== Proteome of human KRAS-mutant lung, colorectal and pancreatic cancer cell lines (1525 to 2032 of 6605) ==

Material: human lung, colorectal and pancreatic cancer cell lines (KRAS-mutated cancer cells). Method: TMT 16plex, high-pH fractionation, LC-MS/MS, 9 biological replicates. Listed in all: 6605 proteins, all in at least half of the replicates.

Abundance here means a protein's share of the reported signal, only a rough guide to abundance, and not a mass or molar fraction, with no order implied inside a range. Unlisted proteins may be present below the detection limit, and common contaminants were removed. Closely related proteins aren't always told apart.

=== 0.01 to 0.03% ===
gene	protein
AAK1	AP2-associated protein kinase 1
AAR2	Protein AAR2 homolog
AARSD1	Alanyl-tRNA editing protein Aarsd1
ABCD3	ATP-binding cassette sub-family D member 3
ABCF3	ATP-binding cassette sub-family F member 3
ACBD3	Golgi resident protein GCP60
ACSL5	Long-chain-fatty-acid--CoA ligase 5
ACTR1A	Alpha-centractin
ADA	Adenosine deaminase
ADAM10	Disintegrin and metalloproteinase domain-containing protein 10
ADGRE5	Adhesion G protein-coupled receptor E5
ADIRF	Adipogenesis regulatory factor
ADNP	Activity-dependent neuroprotector homeobox protein
ADRM1	Proteasomal ubiquitin receptor ADRM1
AFAP1	Actin filament-associated protein 1
AGL	Glycogen debranching enzyme
AGO2	Protein argonaute-2
AK1	Adenylate kinase isoenzyme 1
AKAP1	A-kinase anchor protein 1, mitochondrial
AKR7A2	Aflatoxin B1 aldehyde reductase member 2
ALDH16A1	Aldehyde dehydrogenase family 16 member A1
ALDH1A1	Aldehyde dehydrogenase 1A1
ALDH1B1	Aldehyde dehydrogenase X, mitochondrial
ALDH6A1	Methylmalonate-semialdehyde/malonate-semialdehyde dehydrogenase [acylating], mitochondrial
ALDH9A1	4-trimethylaminobutyraldehyde dehydrogenase
ALG5	Dolichyl-phosphate beta-glucosyltransferase
ANAPC1	Anaphase-promoting complex subunit 1
ANP32A	Acidic leucine-rich nuclear phosphoprotein 32 family member A
ANP32E	Acidic leucine-rich nuclear phosphoprotein 32 family member E
AP1S1	AP-1 complex subunit sigma-1A
ARFGAP1	ADP-ribosylation factor GTPase-activating protein 1
ARFGAP2	ADP-ribosylation factor GTPase-activating protein 2
ARFGEF1	Brefeldin A-inhibited guanine nucleotide-exchange protein 1
ARFGEF2	Brefeldin A-inhibited guanine nucleotide-exchange protein 2
ARL2	ADP-ribosylation factor-like protein 2
ARL3	ADP-ribosylation factor-like protein 3
ARMC6	Armadillo repeat-containing protein 6
ARMC8	Armadillo repeat-containing protein 8
ARMT1	Damage-control phosphatase ARMT1
ARPC4	Actin-related protein 2/3 complex subunit 4
ASAH1	Acid ceramidase
ATAD3A	ATPase family AAA domain-containing protein 3A
ATOX1	Copper transport protein ATOX1
ATP1B3	Sodium/potassium-transporting ATPase subunit beta-3
ATP2C1	Calcium-transporting ATPase type 2C member 1
ATP5PF	ATP synthase peripheral stalk subunit F6, mitochondrial
ATP6V0D1	V-type proton ATPase subunit d 1
BAIAP2L1	BAR/IMD domain-containing adapter protein 2-like 1
BAZ1A	Bromodomain adjacent to zinc finger domain protein 1A
BMS1	Ribosome biogenesis protein BMS1 homolog
BPHL	Serine hydrolase BPHL
BPNT2	Golgi-resident adenosine 3',5'-bisphosphate 3'-phosphatase
BRAT1	Integrator complex assembly factor BRAT1
BRCC3	Lys-63-specific deubiquitinase BRCC36
BUB3	Mitotic checkpoint protein BUB3
CAMK2D	Calcium/calmodulin-dependent protein kinase type II subunit delta
CAP2	Adenylyl cyclase-associated protein 2
CASP2	Caspase-2
CASP9	Caspase-9
CCDC25	Coiled-coil domain-containing protein 25
CCDC50	Coiled-coil domain-containing protein 50
CCDC88A	Girdin
CD2BP2	CD2 antigen cytoplasmic tail-binding protein 2
CD9	CD9 antigen
CDC123	Translation initiation factor eIF2 assembly protein
CDCP1	CUB domain-containing protein 1
CDK5RAP3	CDK5 regulatory subunit-associated protein 3
CDK6	Cyclin-dependent kinase 6
CDKAL1	Threonylcarbamoyladenosine tRNA methylthiotransferase
CELF1	CUGBP Elav-like family member 1
CFL2	Cofilin-2
CGN	Cingulin
CHCHD2	Coiled-coil-helix-coiled-coil-helix domain-containing protein 2
CHCHD3	MICOS complex subunit MIC19
CHMP3	Charged multivesicular body protein 3
CHMP7	Charged multivesicular body protein 7
CIT	Citron Rho-interacting kinase
CKMT1A	Creatine kinase U-type, mitochondrial
CLASP1	CLIP-associating protein 1
CLIC4	Chloride intracellular channel protein 4
CLIP2	CAP-Gly domain-containing linker protein 2
CLPP	ATP-dependent Clp protease proteolytic subunit, mitochondrial
CMAS	N-acylneuraminate cytidylyltransferase
CMTR1	Cap-specific mRNA (nucleoside-2'-O-)-methyltransferase 1
COPG2	Coatomer subunit gamma-2
COPZ1	Coatomer subunit zeta-1
COX6B1	Cytochrome c oxidase subunit 6B1
CPOX	Oxygen-dependent coproporphyrinogen-III oxidase, mitochondrial
CPSF1	Cleavage and polyadenylation specificity factor subunit 1
CPSF7	Cleavage and polyadenylation specificity factor subunit 7
CSNK2B	Casein kinase II subunit beta
CSTF2	Cleavage stimulation factor subunit 2
CTCF	Transcriptional repressor CTCF
CXorf38	Uncharacterized protein CXorf38
CYB5R3	NADH-cytochrome b5 reductase 3
CYC1	Cytochrome c1, heme protein, mitochondrial
CYP2S1	Cytochrome P450 2S1
DAG1	Dystroglycan 1
DARS2	Aspartate--tRNA ligase, mitochondrial
DBT	Lipoamide acyltransferase component of branched-chain alpha-keto acid dehydrogenase complex, mitochondrial
DCAF13	DDB1- and CUL4-associated factor 13
DDAH2	Putative hydrolase DDAH2
DDX39A	ATP-dependent RNA helicase DDX39A
DDX41	Probable ATP-dependent RNA helicase DDX41
DDX52	Probable ATP-dependent RNA helicase DDX52
DERA	Deoxyribose-phosphate aldolase
DHFR	Dihydrofolate reductase
DHTKD1	2-oxoadipate dehydrogenase complex component E1
DHX16	Pre-mRNA-splicing factor ATP-dependent RNA helicase DHX16
DHX37	Probable ATP-dependent RNA helicase DHX37
DHX38	Pre-mRNA-splicing factor ATP-dependent RNA helicase PRP16
DIS3L2	DIS3-like exonuclease 2
DNAJC10	DnaJ homolog subfamily C member 10
DNAJC3	DnaJ homolog subfamily C member 3
DNPEP	Aspartyl aminopeptidase
DPYSL3	Dihydropyrimidinase-related protein 3
DSG2	Desmoglein-2
DUS3L	tRNA-dihydrouridine(47) synthase [NAD(P)(+)]-like
DYNC1LI2	Cytoplasmic dynein 1 light intermediate chain 2
DYNLRB1	Dynein light chain roadblock-type 1
ECHDC1	Ethylmalonyl-CoA decarboxylase
EHBP1L1	EH domain-binding protein 1-like protein 1
EIF2AK4	eIF-2-alpha kinase GCN2
EIF2B2	Translation initiation factor eIF2B subunit beta
EIF2B5	Translation initiation factor eIF2B subunit epsilon
EIF2S2	Eukaryotic translation initiation factor 2 subunit 2
EIF4E	Eukaryotic translation initiation factor 4E
EIF4G3	Eukaryotic translation initiation factor 4 gamma 3
ELAC2	Zinc phosphodiesterase ELAC protein 2
ELAVL1	ELAV-like protein 1
ELOB	Elongin-B
ELOC	Elongin-C
ELP3	Elongator complex protein 3
EMC3	ER membrane protein complex subunit 3
EMD	Emerin
EML2	Echinoderm microtubule-associated protein-like 2
ENO2	Gamma-enolase
ENOPH1	Enolase-phosphatase E1
ENY2	Transcription and mRNA export factor ENY2
EPB41L1	Band 4.1-like protein 1
EPCAM	Epithelial cell adhesion molecule
EPHX1	Epoxide hydrolase 1
EPN1	Epsin-1
EPS8	Epidermal growth factor receptor kinase substrate 8
ERBIN	Erbin
ERCC6L	DNA excision repair protein ERCC-6-like
ERMP1	Endoplasmic reticulum metallopeptidase 1
EWSR1	RNA-binding protein EWS
EXD2	Exonuclease 3'-5' domain-containing protein 2
EXOC2	Exocyst complex component 2
EXOC7	Exocyst complex component 7
EXOC8	Exocyst complex component 8
EXOSC7	Exosome complex component RRP42
EXOSC9	Exosome complex component RRP45
FABP5	Fatty acid-binding protein 5
FAF2	FAS-associated factor 2
FAH	Fumarylacetoacetase
FAM136A	Protein FAM136A
FAM50A	Protein FAM50A
FAM83H	Protein FAM83H
FASTKD2	FAST kinase domain-containing protein 2, mitochondrial
FDFT1	Squalene synthase
FDPS	Farnesyl pyrophosphate synthase
FIP1L1	Pre-mRNA 3'-end-processing factor FIP1
FLAD1	FAD synthase
FMNL2	Formin-like protein 2
FTO	Alpha-ketoglutarate-dependent dioxygenase FTO
FUCA2	Plasma alpha-L-fucosidase
GCDH	Glutaryl-CoA dehydrogenase, mitochondrial
GEMIN4	Gem-associated protein 4
GGH	Gamma-glutamyl hydrolase
GHITM	Growth hormone-inducible transmembrane protein
GID8	Glucose-induced degradation protein 8 homolog
GIGYF2	GRB10-interacting GYF protein 2
GIPC1	PDZ domain-containing protein GIPC1
GLB1	Beta-galactosidase
GMFB	Glia maturation factor beta
GNAI3	Guanine nucleotide-binding protein G(i) subunit alpha-3
GNPNAT1	Glucosamine 6-phosphate N-acetyltransferase
GOSR2	Golgi SNAP receptor complex member 2
GPS1	COP9 signalosome complex subunit 1
GPX4	Phospholipid hydroperoxide glutathione peroxidase GPX4
GRIPAP1	GRIP1-associated protein 1
GSTM3	Glutathione S-transferase Mu 3
GTF2E2	Transcription initiation factor IIE subunit beta
GTF2F1	General transcription factor IIF subunit 1
GTF2F2	General transcription factor IIF subunit 2
GTF3C3	General transcription factor 3C polypeptide 3
GTF3C4	General transcription factor 3C polypeptide 4
HARS2	Histidine--tRNA ligase, mitochondrial
HBS1L	HBS1-like protein
HDAC1	Histone deacetylase 1
HDAC2	Histone deacetylase 2
HDGFL2	Hepatoma-derived growth factor-related protein 2
HEATR3	HEAT repeat-containing protein 3
HERC2	E3 ubiquitin-protein ligase HERC2
HEXA	Beta-hexosaminidase subunit alpha
HEXIM1	Protein HEXIM1
HGH1	Protein HGH1 homolog
HIBADH	3-hydroxyisobutyrate dehydrogenase, mitochondrial
HM13	Signal peptide peptidase
HNRNPLL	Heterogeneous nuclear ribonucleoprotein L-like
HSD17B11	Estradiol 17-beta-dehydrogenase 11
HSD17B12	Very-long-chain 3-oxoacyl-CoA reductase
HSPA13	Heat shock 70 kDa protein 13
HTATIP2	Protein HTATIP2
HYPK	Huntingtin-interacting protein K
IDH3B	Isocitrate dehydrogenase [NAD] subunit beta, mitochondrial
IDI1	Isopentenyl-diphosphate Delta-isomerase 1
IFI16	Gamma-interferon-inducible protein 16
ILK	Scaffold protein ILK
INCENP	Inner centromere protein
INPPL1	Phosphatidylinositol 3,4,5-trisphosphate 5-phosphatase 2
INTS1	Integrator complex subunit 1
INTS13	Integrator complex subunit 13
ISOC1	Isochorismatase domain-containing protein 1
ISYNA1	Inositol-3-phosphate synthase 1
ITCH	E3 ubiquitin-protein ligase Itchy homolog
ITPA	Inosine triphosphate pyrophosphatase
IWS1	Protein IWS1 homolog
KIF20A	Kinesin-like protein KIF20A
KIF22	Kinesin-like protein KIF22
KIFBP	KIF-binding protein
KLC2	Kinesin light chain 2
KNSTRN	Small kinetochore-associated protein
KPNA3	Importin subunit alpha-4
KPNA4	Importin subunit alpha-3
KPNA6	Importin subunit alpha-7
KYAT3	Kynurenine--oxoglutarate transaminase 3
L2HGDH	L-2-hydroxyglutarate dehydrogenase, mitochondrial
LARP7	La-related protein 7
LEMD3	Inner nuclear membrane protein Man1
LGALS3BP	Galectin-3-binding protein
LIG1	DNA ligase 1
LIN7C	Protein lin-7 homolog C
LPCAT1	Lysophosphatidylcholine acyltransferase 1
LPP	Lipoma-preferred partner
LRRC40	Leucine-rich repeat-containing protein 40
LSM4	U6 snRNA-associated Sm-like protein LSm4
LSM6	U6 snRNA-associated Sm-like protein LSm6
LUC7L2	Putative RNA-binding protein Luc7-like 2
LUC7L3	Luc7-like protein 3
LUZP1	Leucine zipper protein 1
LZIC	Protein LZIC
MAD1L1	Mitotic spindle assembly checkpoint protein MAD1
MAK16	Protein MAK16 homolog
MAN2B1	Lysosomal alpha-mannosidase
MAP1B	Microtubule-associated protein 1B
MBD3	Methyl-CpG-binding domain protein 3
MCCC1	Methylcrotonoyl-CoA carboxylase subunit alpha, mitochondrial
MCTS1	Malignant T-cell-amplified sequence 1
MECP2	Methyl-CpG-binding protein 2
MED14	Mediator of RNA polymerase II transcription subunit 14
MED24	Mediator of RNA polymerase II transcription subunit 24
METAP1	Methionine aminopeptidase 1
METTL13	eEF1A lysine and N-terminal methyltransferase
MISP	Mitotic interactor and substrate of PLK1
MLEC	Malectin
MMS19	MMS19 nucleotide excision repair protein homolog
MOB1B	MOB kinase activator 1B
MOGS	Mannosyl-oligosaccharide glucosidase
MON2	Protein MON2 homolog
MORC2	ATPase MORC2
MORC3	MORC family CW-type zinc finger protein 3
MPRIP	Myosin phosphatase Rho-interacting protein
MRPL1	Large ribosomal subunit protein uL1m
MRPL13	Large ribosomal subunit protein uL13m
MRPL15	Large ribosomal subunit protein uL15m
MRPL19	Large ribosomal subunit protein bL19m
MRPL28	Large ribosomal subunit protein bL28m
MRPL37	Large ribosomal subunit protein mL37
MRPL4	Large ribosomal subunit protein uL4m
MRPL46	Large ribosomal subunit protein mL46
MRPL47	Large ribosomal subunit protein uL29m
MRPL49	Large ribosomal subunit protein mL49
MRPL50	Large ribosomal subunit protein mL50
MRPS9	Small ribosomal subunit protein uS9m
MRTO4	mRNA turnover protein 4 homolog
MTAP	S-methyl-5'-thioadenosine phosphorylase
MTPN	Myotrophin
MYG1	MYG1 exonuclease
MYO1D	Unconventional myosin-Id
NAA10	N-alpha-acetyltransferase 10
NAA25	N-alpha-acetyltransferase 25, NatB auxiliary subunit
NADK2	NAD kinase 2, mitochondrial
NAGK	N-acetyl-D-glucosamine kinase
NBAS	NBAS subunit of NRZ tethering complex
NCAPG2	Condensin-2 complex subunit G2
NCBP2	Nuclear cap-binding protein subunit 2
NCOR1	Nuclear receptor corepressor 1
NDC1	Nucleoporin NDC1
NDRG3	Protein NDRG3
NDUFA5	NADH dehydrogenase [ubiquinone] 1 alpha subcomplex subunit 5
NDUFAF2	NADH dehydrogenase [ubiquinone] 1 alpha subcomplex assembly factor 2
NDUFAF4	NADH dehydrogenase [ubiquinone] 1 alpha subcomplex assembly factor 4
NEDD4	E3 ubiquitin-protein ligase NEDD4
NEDD8	Ubiquitin-like protein NEDD8
NEK9	Serine/threonine-protein kinase Nek9
NELFA	Negative elongation factor A
NEMF	Ribosome quality control complex subunit NEMF
NENF	Neudesin
NES	Nestin
NFATC2IP	NFATC2-interacting protein
NFKB1	Nuclear factor NF-kappa-B p105 subunit
NFS1	Cysteine desulfurase
NHLRC2	NHL repeat-containing protein 2
NIPSNAP1	Protein NipSnap homolog 1
NLE1	Notchless protein homolog 1
NOB1	RNA-binding protein NOB1
NOL11	Nucleolar protein 11
NOP53	Ribosome biogenesis protein NOP53
NOSIP	Nitric oxide synthase-interacting protein
NUP37	Nucleoporin Nup37
NUP50	Nuclear pore complex protein Nup50
NUSAP1	Nucleolar and spindle-associated protein 1
NUTF2	Nuclear transport factor 2
OAS3	2'-5'-oligoadenylate synthase 3
OGFOD1	Prolyl 3-hydroxylase OGFOD1
ORC4	Origin recognition complex subunit 4
OTUD6B	Deubiquitinase OTUD6B
P3H1	Prolyl 3-hydroxylase 1
PACS1	Phosphofurin acidic cluster sorting protein 1
PACSIN3	Protein kinase C and casein kinase substrate in neurons protein 3
PAFAH1B3	Platelet-activating factor acetylhydrolase IB subunit alpha1
PALS2	Protein PALS2
PARN	Poly(A)-specific ribonuclease PARN
PARP14	Protein mono-ADP-ribosyltransferase PARP14
PARVA	Alpha-parvin
PBRM1	Protein polybromo-1
PCBD1	Pterin-4-alpha-carbinolamine dehydratase
PCCA	Propionyl-CoA carboxylase alpha chain, mitochondrial
PCF11	Pre-mRNA cleavage complex 2 protein Pcf11
PCM1	Pericentriolar material 1 protein
PDAP1	28 kDa heat- and acid-stable phosphoprotein
PDCD5	Programmed cell death protein 5
PEX14	Peroxisomal membrane protein PEX14
PEX5	Peroxisomal targeting signal 1 receptor
PFDN1	Prefoldin subunit 1
PFN2	Profilin-2
PGAM5	Serine/threonine-protein phosphatase PGAM5, mitochondrial
PHIP	PH-interacting protein
PIK3C2A	Phosphatidylinositol 4-phosphate 3-kinase C2 domain-containing subunit alpha
PIK3C3	Phosphatidylinositol 3-kinase catalytic subunit type 3
PIN4	Peptidyl-prolyl cis-trans isomerase NIMA-interacting 4
PLCG1	1-phosphatidylinositol 4,5-bisphosphate phosphodiesterase gamma-1
PLK1	Serine/threonine-protein kinase PLK1
PLPBP	Pyridoxal phosphate homeostasis protein
PLRG1	Pleiotropic regulator 1
PMVK	Phosphomevalonate kinase
PNPO	Pyridoxine-5'-phosphate oxidase
PODXL	Podocalyxin
POLDIP3	Polymerase delta-interacting protein 3
POLR1C	DNA-directed RNA polymerases I and III subunit RPAC1
POLR2C	DNA-directed RNA polymerase II subunit RPB3
POLR2E	DNA-directed RNA polymerases I, II, and III subunit RPABC1
PON2	Serum paraoxonase/arylesterase 2
PPCS	Phosphopantothenate--cysteine ligase
PPIP5K2	Inositol hexakisphosphate and diphosphoinositol-pentakisphosphate kinase 2
PPP1R10	Serine/threonine-protein phosphatase 1 regulatory subunit 10
PPP1R7	Protein phosphatase 1 regulatory subunit 7
PPP2R1B	Serine/threonine-protein phosphatase 2A 65 kDa regulatory subunit A beta isoform
PPP2R5E	Serine/threonine-protein phosphatase 2A 56 kDa regulatory subunit epsilon isoform
PPP4R1	Serine/threonine-protein phosphatase 4 regulatory subunit 1
PPT1	Palmitoyl-protein thioesterase 1
PQBP1	Polyglutamine-binding protein 1
PRC1	Protein regulator of cytokinesis 1
PRKAB1	5'-AMP-activated protein kinase subunit beta-1
PRKCI	Protein kinase C iota type
PRKRA	Interferon-inducible double-stranded RNA-dependent protein kinase activator A
PRPSAP2	Phosphoribosyl pyrophosphate synthase-associated protein 2
PRRC1	Protein PRRC1
PRRC2B	Protein PRRC2B
PSMB4	Proteasome subunit beta type-4
PSMD10	26S proteasome non-ATPase regulatory subunit 10
PSMD4	26S proteasome non-ATPase regulatory subunit 4
PTGR2	Prostaglandin reductase 2
PTK2	Focal adhesion kinase 1
PTPN23	Tyrosine-protein phosphatase non-receptor type 23
PTPN6	Tyrosine-protein phosphatase non-receptor type 6
PTRH2	Peptidyl-tRNA hydrolase 2, mitochondrial
QKI	KH domain-containing RNA-binding protein QKI
QRSL1	Glutamyl-tRNA(Gln) amidotransferase subunit A, mitochondrial
QSOX2	Sulfhydryl oxidase 2
QTRT1	Queuine tRNA-ribosyltransferase catalytic subunit 1
RAB11FIP5	Rab11 family-interacting protein 5
RAB1B	Ras-related protein Rab-1B
RAB2A	Ras-related protein Rab-2A
RABGAP1	Rab GTPase-activating protein 1
RACGAP1	Rac GTPase-activating protein 1
RAPGEF6	Rap guanine nucleotide exchange factor 6
RAVER1	Ribonucleoprotein PTB-binding 1
RBBP4	Histone-binding protein RBBP4
RBBP7	Histone-binding protein RBBP7
RCN2	Reticulocalbin-2
RDH13	Retinol dehydrogenase 13
REEP5	Receptor expression-enhancing protein 5
RFC5	Replication factor C subunit 5
RHOA	Transforming protein RhoA
RPA3	Replication protein A 14 kDa subunit
RPL15	Large ribosomal subunit protein eL15
RPL29	Large ribosomal subunit protein eL29
RPL35	Large ribosomal subunit protein uL29
RPL35A	Large ribosomal subunit protein eL33
RPL36	Large ribosomal subunit protein eL36
RPL7L1	Ribosomal protein uL30-like
RPS21	Small ribosomal subunit protein eS21
RRP1	Ribosomal RNA processing protein 1 homolog A
RUFY1	RUN and FYVE domain-containing protein 1
S100A13	Protein S100-A13
S100A16	Protein S100-A16
SAFB	Scaffold attachment factor B1
SAMM50	Sorting and assembly machinery component 50 homolog
SAR1A	Small COPII coat GTPase SAR1A
SARNP	SAP domain-containing ribonucleoprotein
SCARB2	Lysosome membrane protein 2
SCCPDH	Saccharopine dehydrogenase-like oxidoreductase
SEC13	Protein SEC13 homolog
SEC22B	Vesicle-trafficking protein SEC22b
SEC62	Translocation protein SEC62
SEPTIN10	Septin-10
SETD3	Actin-histidine N-methyltransferase
SF3B6	Splicing factor 3B subunit 6
SFSWAP	Splicing factor, suppressor of white-apricot homolog
SHC1	SHC-transforming protein 1
SKIC8	Superkiller complex protein 8
SLC1A5	Neutral amino acid transporter B(0)
SLC25A10	Mitochondrial dicarboxylate carrier
SLC25A11	Mitochondrial 2-oxoglutarate/malate carrier protein
SLFN5	Schlafen family member 5
SLTM	SAFB-like transcription modulator
SMARCC1	SWI/SNF complex subunit SMARCC1
SMU1	WD40 repeat-containing protein SMU1
SNRNP40	U5 small nuclear ribonucleoprotein 40 kDa protein
SNTB2	Beta-2-syntrophin
SNU13	NHP2-like protein 1
SNX9	Sorting nexin-9
SPECC1L	Cytospin-A
SPTBN2	Spectrin beta chain, non-erythrocytic 2
SPTLC1	Serine palmitoyltransferase 1
SRA1	Steroid receptor RNA activator 1
SRPK1	SRSF protein kinase 1
SRSF5	Serine/arginine-rich splicing factor 5
STAG2	Cohesin subunit SA-2
STAT6	Signal transducer and activator of transcription 6
STK24	Serine/threonine-protein kinase 24
STRN	Striatin
STX18	Syntaxin-18
SUGP1	SURP and G-patch domain-containing protein 1
SUPV3L1	ATP-dependent RNA helicase SUPV3L1, mitochondrial
SYNJ2BP	Synaptojanin-2-binding protein
TAF7	Transcription initiation factor TFIID subunit 7
TARDBP	TAR DNA-binding protein 43
TARS2	Threonine--tRNA ligase, mitochondrial
TATDN1	Deoxyribonuclease TATDN1
TBC1D5	TBC1 domain family member 5
TBCB	Tubulin-folding cofactor B
TELO2	Telomere length regulation protein TEL2 homolog
TFAM	Transcription factor A, mitochondrial
TFB2M	Dimethyladenosine transferase 2, mitochondrial
TFIP11	Tuftelin-interacting protein 11
THUMPD3	tRNA (guanine(6)-N(2))-methyltransferase THUMP3
TIMM10	Mitochondrial import inner membrane translocase subunit Tim10
TMA16	Translation machinery-associated protein 16
TMF1	TATA element modulatory factor
TNPO2	Transportin-2
TOR1AIP1	Torsin-1A-interacting protein 1
TRAF2	TNF receptor-associated factor 2
TRIP13	Pachytene checkpoint protein 2 homolog
TRMT112	Multifunctional methyltransferase subunit TRM112-like protein
TSN	Translin
TTC1	Tetratricopeptide repeat protein 1
TUBA1C	Tubulin alpha-1C chain
TUBGCP3	Gamma-tubulin complex component 3
TWF1	Twinfilin-1
TXNDC12	Thioredoxin domain-containing protein 12
U2AF1	Splicing factor U2AF 35 kDa subunit
UBAP2	Ubiquitin-associated protein 2
UBE2H	Ubiquitin-conjugating enzyme E2 H
UBE2K	Ubiquitin-conjugating enzyme E2 K
UBE2M	NEDD8-conjugating enzyme Ubc12
UBE3A	Ubiquitin-protein ligase E3A
UBE4A	Ubiquitin conjugation factor E4 A
UBLCP1	Ubiquitin-like domain-containing CTD phosphatase 1
UBQLN4	Ubiquilin-4
UBXN1	UBX domain-containing protein 1
UNC13D	Protein unc-13 homolog D
UQCRFS1	Cytochrome b-c1 complex subunit Rieske, mitochondrial
URB1	Nucleolar pre-ribosomal-associated protein 1
USP47	Ubiquitin carboxyl-terminal hydrolase 47
USP8	Ubiquitin carboxyl-terminal hydrolase 8
UTP11	Probable U3 small nucleolar RNA-associated protein 11
VAPB	Vesicle-associated membrane protein-associated protein B/C
VAV2	Guanine nucleotide exchange factor VAV2
VCPIP1	Deubiquitinating protein VCPIP1
VIRMA	Protein virilizer homolog
VPS29	Vacuolar protein sorting-associated protein 29
VPS4B	Vacuolar protein sorting-associated protein 4B
WDR44	WD repeat-containing protein 44
WDR5	WD repeat-containing protein 5
WDR70	WD repeat-containing protein 70
WDR77	Methylosome protein WDR77
WRNIP1	ATPase WRNIP1
YAP1	Transcriptional coactivator YAP1
YTHDF3	YTH domain-containing family protein 3
ZC3H11A	Zinc finger CCCH domain-containing protein 11A
ZC3H4	Zinc finger CCCH domain-containing protein 4
ZCCHC8	Zinc finger CCHC domain-containing protein 8
ZNF622	Cytoplasmic 60S subunit biogenesis factor ZNF622